SMARCD3 – SWI/SNF-related matrix-associated actin-dependent regulator of chromatin subfamily D member 3 in Homo sapiens [Q6STE5]

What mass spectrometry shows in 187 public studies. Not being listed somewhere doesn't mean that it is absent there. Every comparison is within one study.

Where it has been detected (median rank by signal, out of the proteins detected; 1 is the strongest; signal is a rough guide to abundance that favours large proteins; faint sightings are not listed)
  iPSC-derived cardioids  no. 1200 of 4600 (1 study)
  RH36 cells  no. 1200 of 4300 (1 study)
  brain organoids (Homo sapiens with Oropouche virus)  no. 1700 of 5200 (1 study)
  diffuse intrinsic pontine glioma cells  no. 1600 of 4100 (1 study)
  high-grade glioma  no. 1700 of 4600 (1 study)
  pluripotent stem cells  no. 1900 of 5600 (1 study)
  iPSC-derived cardiomyocytes  no. 2000 of 6000 (5 studies, 1000 to 4200)
  iPSC-derived cortical neurons  no. 1900 of 5500 (2 studies, 1800 to 2000)
  neurons  no. 2000 of 5800 (1 study)
  CD4+ T cells  no. 2300 of 7700 (1 study)
  iPSC-derived neural cells  no. 2500 of 8300 (1 study)
  fibroblasts  no. 2100 of 6000 (4 studies, 1600 to 4800)
  double-positive cells  no. 2100 of 5800 (1 study)
  iPSC-derived macrophages  no. 2600 of 9100 (1 study)
  mobilized peripheral blood CD34+ cells  no. 2500 of 8300 (1 study)
  leukemic stem/progenitor cells  no. 2500 of 7800 (1 study)
  HSMM-C3 cells  no. 1800 of 4100 (1 study)
  lentoid bodies  no. 2600 of 8700 (1 study)
  patient-derived glioblastoma cells  no. 1800 of 4100 (1 study)
  KCNR cells  no. 2700 of 8700 (1 study)
  neural progenitor cells  no. 2500 of 7300 (3 studies, 1600 to 4000)
  TIG-3 cells  no. 2400 of 6700 (1 study)
  trophectoderm-like cells  no. 2800 of 8600 (1 study)
  medulloblastoma tumor  no. 2800 of 8300 (1 study)
  cardiac microtissues  no. 1700 of 2800 (1 study)
  IMR-90 cells  no. 2800 of 7500 (1 study)
  Mast97 cells  no. 3000 of 8700 (1 study)
  induced neurons  no. 3100 of 8700 (2 studies, 2600 to 3600)
  MAST109 cells  no. 3100 of 8700 (1 study)
  telencephalic organoids  no. 2600 of 5900 (1 study)
  cardiac organoids  no. 2500 of 5200 (2 studies, 2100 to 2900)
  HFFF2 cells (Homo sapiens with Human betaherpesvirus 5)  no. 2800 of 6800 (1 study)
  cortical organoids  no. 2400 of 4800 (3 studies, 1900 to 3200)
  RD cells  no. 3100 of 7700 (2 studies, 2600 to 3600)
  midbrain organoids  no. 2800 of 6300 (1 study)
  D283 Med cells  no. 3500 of 9600 (1 study)
  brain  no. 2900 of 6300 (1 study)
  iPSC-derived midbrain dopaminergic neurons  no. 3000 of 6800 (2 studies, 2100 to 3900)
  Jurkat cells  no. 3300 of 8000 (2 studies, 3200 to 3300)
  iPSC-derived dopaminergic neurons  no. 3500 of 8800 (1 study)
  iPSC-derived podocytes  no. 2200 of 3400 (1 study)
  iPSC-derived cardiac cells  no. 3100 of 6800 (1 study)
  cerebral organoids  no. 3200 of 6800 (5 studies, 1900 to 4000)
  coronary artery smooth muscle cells  no. 2400 of 3800 (1 study)
  HEK293 cells  no. 3700 of 8900 (5 studies, 2100 to 6200)
  HT-29 cells  no. 3800 of 9400 (2 studies, 3100 to 4500)
  iPSC-derived retinal pigment epithelium  no. 3500 of 7600 (1 study)
  lymphoma cell lines  no. 3800 of 9100 (1 study)
  medulloblastoma  no. 3500 of 7700 (2 studies, 2700 to 4300)
  Huh7 cells  no. 3600 of 8200 (5 studies, 3300 to 6400)
  Purkinje cells  no. 2300 of 3400 (1 study)
  skin fibroblasts  no. 2900 of 5000 (2 studies, 2000 to 3700)
  iPSC-derived neurons  no. 3400 of 6900 (3 studies, 1900 to 4200)
  SaOS-2 cells  no. 3500 of 7000 (1 study)
  HFFF2 cells  no. 3500 of 6700 (1 study)
  K562 cells  no. 3800 of 7700 (5 studies, 2600 to 4700)
  induced pluripotent stem cells  no. 3800 of 7800 (3 studies, 2200 to 4100)
  U2OS cells  no. 4100 of 8800 (2 studies, 3300 to 4800)
  pancreatic cancer cells  no. 2700 of 4000 (1 study)
  stem cell-derived cardiomyocyte aggregates  no. 2700 of 4000 (1 study)
  Flp-In T-REx 293 cells  no. 4000 of 8300 (1 study)
  ovarian carcinoma  no. 2900 of 4400 (1 study)
  interventricular septum  no. 3300 of 5400 (1 study)
  dentate gyrus  no. 3100 of 4900 (1 study)
  LGG275 astrocytoma cells  no. 3400 of 5300 (1 study)
  cholangiocytes  no. 4000 of 7500 (1 study)
  HFFF-TERT fibroblasts (Homo sapiens with human cytomegalovirus)  no. 3900 of 7300 (1 study)
  HepG2 cells  no. 4300 of 8900 (2 studies, 3800 to 4900)
  iPSC-derived neuronal cells  no. 4000 of 7600 (1 study)
  MD55A3 cells  no. 4100 of 7700 (1 study)
  HEK293T cells  no. 4300 of 8300 (6 studies, 2400 to 6300)
  PANC-1 cells  no. 4400 of 8400 (3 studies, 3300 to 5400)
  iPSC-derived myoblasts  no. 3700 of 5700 (1 study)
  neural stem cells  no. 4500 of 8400 (2 studies, 4200 to 4700)
  astrocytes (Homo sapiens with Severe acute respiratory syndrome coronavirus 2)  no. 3700 of 5600 (1 study)
  astrocytes (Homo sapiens with Human immunodeficiency virus 1 with Severe acute respiratory syndrome coronavirus 2)  no. 3700 of 5600 (1 study)
  BJ-5ta cells  no. 4000 of 6400 (1 study)
  hESC-derived organoids  no. 4200 of 7200 (1 study)
  ARPE-19 cells  no. 4100 of 6600 (2 studies, 3200 to 5000)
  HAP1 cells  no. 4500 of 7900 (4 studies, 4200 to 4800)
  astrocytes  no. 3800 of 5600 (1 study)
  ovarian tumor  no. 4900 of 8900 (1 study)
  MEL202 R625G-DEG cells  no. 4600 of 7900 (1 study)
  thoracic aorta  no. 4300 of 6800 (1 study)
  prostate cancer cells  no. 5100 of 9600 (1 study)
  Hs 578T cells  no. 4000 of 5800 (1 study)
  differentiated neural progenitor cells  no. 4100 of 5900 (1 study)
  melanoma  no. 4500 of 7300 (1 study)
  SH-SY5Y cells  no. 4700 of 8000 (6 studies, 2700 to 5500)
  A549 cells  no. 4900 of 8100 (5 studies, 3800 to 5700)
  SUM159PT cells  no. 4400 of 6400 (1 study)
  Huh7 cells (Homo sapiens with SARS coronavirus)  no. 4400 of 6500 (1 study)
  retinal pigment epithelium  no. 4600 of 7100 (1 study)
  MDA-MB-231 cells  no. 4400 of 6400 (6 studies, 2600 to 6100)
  pericytes  no. 4500 of 6500 (1 study)
  pericytes (Homo sapiens with Severe acute respiratory syndrome coronavirus 2)  no. 4500 of 6500 (1 study)
  fibroblasts (Homo sapiens with Murine respirovirus)  no. 4800 of 7300 (1 study)
  TT cells  no. 5000 of 8100 (1 study)
  foreskin fibroblasts  no. 5500 of 9000 (1 study)
  22Rv1 cells  no. 5000 of 7300 (1 study)
  head and neck squamous cell carcinoma tumor  no. 5600 of 9200 (1 study)
  prefrontal cortex  no. 5500 of 8500 (1 study)
  embryoid bodies  no. 5700 of 9000 (1 study)
  1321N1 cells  no. 6500 of 11000 (1 study)
  HT-1080 cells  no. 5600 of 8200 (1 study)
  NCI-H660 cells  no. 6400 of 9500 (1 study)
  kidney tubular epithelial cells  no. 6400 of 9200 (1 study)
  Merkel cell carcinoma xenograft tumor (Homo sapiens with Mus musculus)  no. 7300 of 11000 (1 study)
  HCT116 cells  no. 7300 of 11000 (1 study)

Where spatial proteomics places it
  nucleus  NCI-H1568 cells, NCI-H1975 cells, NCI-H2009 cells, HEK293 cells, iNeurons

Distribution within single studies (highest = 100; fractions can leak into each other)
  bone cancer cell lines 100, autonomic ganglia cancer cell lines 87, soft tissue cancer cell lines 78, central nervous system cancer cell lines 56, down to haematopoietic and lymphoid cancer cell lines 12
  HCC1187 cells 100, HCC1569 cells 81, BT-549 cells 69, HCC1954 cells 28, down to HCC70 cells 13
  CAL-51 cells 100, BT-20 cells 60, MDA-MB-157 cells 56, SUM149PT cells 40, down to T47D cells 11
  HCC2157 cells 100, BT-549 cells 83, HCC1599 cells 67, MDA-MB-231 cells 51, down to MDA-MB-468 cells 29
  RPMI-7951 cells 100, A375 cells 99, G-361 cells 62, SH-4 cells 54, down to SK-MEL-1 cells 45
  MOLT-14 cells 100, MOLT-17 cells 63, KARPAS-45 cells 50, A3 cells 47, down to COG-LL-356h cells 5
  SNU-182 cells 100, Huh7 cells 96, HuH-6 cells 73, Hep3B cells 49, down to SNU-387 cells 19
  SNU-182 cells 100, Huh7 cells 96, Huh-6 cells 74, Hep3B cells 49, down to SNU-387 cells 18
  fractions of neural stem cells: nucleus 100, whole 15, cytosol 5

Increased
  day 25 vs day 0 of differentiation [human cerebral organoids derived from stem cells]: 1.7x (n=4)
  day 43 vs day 0 of differentiation [human cerebral organoids derived from stem cells]: 1.7x (n=4)
  day 70 vs day 0 of differentiation [human cerebral organoids derived from stem cells]: 1.7x (n=4)
  day 120 vs day 0 of differentiation [human cerebral organoids derived from stem cells]: 1.6x (n=4)
  cortical organoids (IDMA medium) vs undifferentiated iPSCs [10-week cortical organoids differentiated from human induced pluripotent stem cells vs human induced pluripotent stem cells (UCLiOO017-A-1 line)]: quantified only in IDMA organoid (n=3)
  cortical organoids (BrainPhys medium) vs undifferentiated iPSCs [10-week cortical organoids differentiated from human induced pluripotent stem cells vs human induced pluripotent stem cells (UCLiOO017-A-1 line)]: quantified only in BrainPhys organoid (n=3)
  embryoid body differentiation vs undifferentiated stem cells [embryoid bodies differentiated from human H9 embryonic stem cells vs human H9 embryonic stem cells]: 1.7x (n=3)
  chronic heat stress 39 °C for 1 day vs 37 °C, wild type [human HEK293T cells]: 2x (n=3)
  chronic heat stress 39 °C for 4 days vs 37 °C, Hsp90α knockout [human HEK293T cells]: 1.6x (n=3)
  day 4 vs day 0 of neuronal differentiation [H9 human embryonic stem cells differentiating into induced neurons by NGN2 induction]: 2.8x (n=2)
  day 6 vs day 0 of neuronal differentiation [H9 human embryonic stem cells differentiating into induced neurons by NGN2 induction]: 4.2x (n=2)
  day 8 vs day 0 of neuronal differentiation [H9 human embryonic stem cells differentiating into induced neurons by NGN2 induction]: 5.2x (n=2)
  day 10 vs day 0 of neuronal differentiation [H9 human embryonic stem cells differentiating into induced neurons by NGN2 induction]: 5.6x (n=2)
  day 12 vs day 0 of neuronal differentiation [H9 human embryonic stem cells differentiating into induced neurons by NGN2 induction]: 6.2x (n=2)
  day 60 vs day 5 of maturation, wild type [human iPSC-derived cardiomyocytes]: 4.5x (n=3)
  day 17 of differentiation vs day 0 [human induced pluripotent stem cells differentiated into keratinocytes in culture]: 2.8x (n=5)
  day 4 of differentiation vs day 0 iPSCs [human Ff-I01 iPSCs differentiated into hepatocyte-like cells in 2D culture]: 1.8x (n=2)
  day 7 of differentiation vs day 0 iPSCs [human Ff-I01 iPSCs differentiated into hepatocyte-like cells in 2D culture]: 2.5x (n=3)
  day 9 of differentiation vs day 0 iPSCs [human Ff-I01 iPSCs differentiated into hepatocyte-like cells in 2D culture]: 3.8x (n=3)
  day 11 of differentiation vs day 0 iPSCs [human Ff-I01 iPSCs differentiated into hepatocyte-like cells in 2D culture]: 4x (n=3); this study has 3 more such comparisons
  day 10 vs day 1 of differentiation, without IGF1 [primary human myotubes differentiated in culture from skeletal muscle myoblasts in serum-free medium]: 2.9x (n=4)
  STAU1 knockdown vs control [human RD embryonal rhabdomyosarcoma cells]: 1.6x (n=3)
  10 µM TCBPA vs DMSO (8 days) [in vitro differentiated human SGBS adipocytes]: 1.7x (n=4)
  heterozygous USP7 knockout vs wild type, undifferentiated [human SH-SY5Y neuroblastoma cells]: 2.6x (n=3)
  FT671 vs DMSO, undifferentiated [human SH-SY5Y neuroblastoma cells]: 2.1x (n=3)
  retinoic acid in 10% FBS for 6 days vs undifferentiated [human SH-SY5Y neuroblastoma cells]: 2.8x (n=3)
  retinoic acid then retinoic acid plus TPA in 10% FBS for 6 days vs undifferentiated [human SH-SY5Y neuroblastoma cells]: 2.8x (n=3)

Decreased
  MFN2-FLAG re-expression vs MFN2 knockout [human HEK293 cells]: 1.9x (n=5)
  0.2 mM CoCl2 (24 h) vs untreated [human HEK293T cells]: 1.6x (n=3)
  10 µM DUBTAC A1 (48 h) vs DMSO [human Huh7 cells]: 1.7x (n=3)
  replicative senescent vs proliferative [NP-40-insoluble fraction of human IMR90 lung fibroblasts]: 1.7x (n=4)
  replicative senescent vs proliferative, both ATP-supplemented [NP-40-insoluble fraction of human IMR90 lung fibroblasts]: 1.7x (n=4)
  replicative senescent vs proliferative [NP-40-soluble fraction of human IMR90 lung fibroblasts]: 1.6x (n=4)
  replicative senescent vs proliferative, both ATP-supplemented [NP-40-soluble fraction of human IMR90 lung fibroblasts]: 1.9x (n=4)
  replicative senescent vs proliferative [total lysate of human IMR90 lung fibroblasts]: 1.7x (n=4)
  replicative senescence vs proliferative cells [human IMR90 lung fibroblasts]: 1.8x (n=4)
  iPSC 201B7 vs parental dermal fibroblasts [human induced pluripotent stem cells 201B7 vs human dermal fibroblasts HDF1388 in culture]: quantified only in Fibroblasts (n=3)
  long-term estrogen-deprived (LTED) cells in their own estrogen-free medium vs parental cells in normal medium [human MCF7 breast cancer cells]: 2.8x (n=3)
  tamoxifen-resistant (TAMR) cells with 4-hydroxytamoxifen vs parental cells in normal medium [human MCF7 breast cancer cells]: quantified only in parental (n=3)
  day 59 duct-like organoids vs day 13 pancreatic progenitors [pancreatic cells differentiated in vitro from human embryonic stem cell line HUES8]: 1.5x (n=3)
  palbociclib alone (enlarged) vs palbociclib plus Torin1 for 6 days [human RPE1 cells arrested in G1 with palbociclib]: 1.4x (n=3)
  aging vs control [human WI-38 fibroblast cells]: 2x

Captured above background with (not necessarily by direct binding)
  N-terminal miniTurbo-SOX10 pull-down vs NLS-miniTurbo control [streptavidin pull-downs of biotinylated proteins from human A375 melanoma cells expressing miniTurbo-tagged SOX10 vs streptavidin pull-downs of biotinylated proteins from human A375 melanoma cells expressing nuclear-localized miniTurbo]: 16x (n=3)
  BRD9-TurboID vs mCherry-TurboID control [streptavidin pull-downs of biotinylated proteins from human A549 cells expressing BRD9-TurboID vs streptavidin pull-downs of biotinylated proteins from human A549 cells expressing mCherry-TurboID]: 17x (n=3)
  guanidine-extracted ECM-enriched fraction vs tissue lysis buffer soluble fraction [engineered vascular tissues (fibrin-based 3D hydrogels) from primary human aortic smooth muscle cells, deglycosylated]: 6.2x (n=7)
  BirA*-GR pull-down vs BirA* alone, both with dexamethasone [BioID streptavidin pull-downs of BirA*-GR from human Flp-In T-REx 293 cells vs streptavidin pull-downs of BirA* control from human Flp-In T-REx 293 cells]: quantified only in GR Dex (n=2)
  TurboID-PARP7 pull-down vs parental cells without TurboID [streptavidin pull-downs of biotinylated proteins from human HAP1 cells]: 51x (n=3)
  EYA4-APEX vs cytosolic APEX [APEX proximity-labelling streptavidin pull-downs from human HEK293 cells expressing mu-opioid receptor]: 5.1x (n=3)
  full-length RNPS1-UltraID vs NLS-UltraID control [streptavidin pull-downs of biotinylated proteins from human HEK293 Flp-In T-REx cells expressing Myc-UltraID constructs]: 2.2x (n=4)
  TurboID-FOXN4 pull-down vs TurboID alone [streptavidin pull-downs from human 293T cells expressing TurboID]: 9.2x (n=3)
  NRF2 E79Q miniTurbo pull-down vs NLS-miniTurbo control [streptavidin pull-downs of biotinylated proteins from human HEK293T cells expressing miniTurbo fusions]: 6.6x (n=3)
  ZNF746 miniTurbo pull-down (DMSO) vs NLS-miniTurbo control [streptavidin pull-downs of biotinylated proteins from human HEK293T cells expressing miniTurbo fusions]: 8.1x (n=3)
  BRG1 immunoprecipitation vs IgG control [nuclear extracts of human embryonic stem cell-derived retinal pigmented epithelium (hES-RPE) cells]: quantified only in BRG1 IP (n=3)
  anti-AAK1 IP from wild-type vs AAK1 knockout cells [anti-AAK1 immunoprecipitates from human hTERT RPE1 cells]: quantified only in wild-type IP (n=4)
  IFNAR2-TurboID vs Lyn11-GFP-TurboID, no IFN-α2 [streptavidin pull-downs of biotinylated proteins from human MRC-5/hTERT lung fibroblasts expressing TurboID fusions]: quantified only in IFNAR2 0 min (n=3)
  IFNAR2-TurboID vs Lyn11-GFP-TurboID, both with IFN-α2 for 60 min [streptavidin pull-downs of biotinylated proteins from human MRC-5/hTERT lung fibroblasts expressing TurboID fusions]: quantified only in IFNAR2 60 min (n=3)
  anti-BAF155 pull-down vs rabbit IgG control [co-immunoprecipitations from nuclear fractions of human NCI-H660 cells]: quantified only in BAF155 H660 (n=3)
  TurboID-TRIM52 pull-down vs TurboID-EGFP pull-down, both untreated [streptavidin pull-downs of biotinylated proteins from human RKO cells expressing TurboID-TRIM52 vs streptavidin pull-downs of biotinylated proteins from human RKO cells expressing TurboID-EGFP]: 3.4x (n=3)
  ZNF436-TurboID pull-down vs GFP control pull-down, both with biotin [streptavidin pull-downs from human embryonic stem cell-derived ventricular cardiomyocytes]: 2x (n=2)

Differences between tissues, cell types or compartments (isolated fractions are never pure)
  nuclear vs cytoplasmic fraction, mock-infected [Homo sapiens foreskin fibroblasts]: quantified only in Nucleus mock (n=3)
  nuclear fraction vs cytoplasmic fraction [Homo sapiens HEK293F cells]: quantified only in nucleus input (n=4)
  nucleus vs whole cell input [human neural stem cells]: 6.4x higher (n=4)
  nucleus vs cytosol [human neural stem cells]: 22x higher (n=4)

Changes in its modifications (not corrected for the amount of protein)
  K321 acetylation (Q6STE5): HDAC3 knockout with catalytically inactive HDAC3 vs wild type [human HAP1 cells]: 1.7x lower (n=3)